== Equus caballus VWF – von Willebrand factor [A0A061DBP6] ==

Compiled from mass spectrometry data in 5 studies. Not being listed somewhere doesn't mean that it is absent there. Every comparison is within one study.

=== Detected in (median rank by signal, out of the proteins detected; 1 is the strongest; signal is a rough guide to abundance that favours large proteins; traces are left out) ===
* dental pulp: #260 of 880 (1 study)
* superficial digital flexor tendon: #1000 of 4600 (1 study)
* deep digital flexor tendon: #960 of 3900 (1 study)
* synovial fluid: #450 of 670 (1 study)
* common digital extensor tendon: #1100 of 3800 (1 study)
* right atrium: #3300 of 4800 (1 study)

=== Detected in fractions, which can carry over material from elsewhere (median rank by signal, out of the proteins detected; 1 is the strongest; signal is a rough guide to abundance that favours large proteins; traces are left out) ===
* blood plasma, depleted of abundant proteins: #56 of 930 (1 study)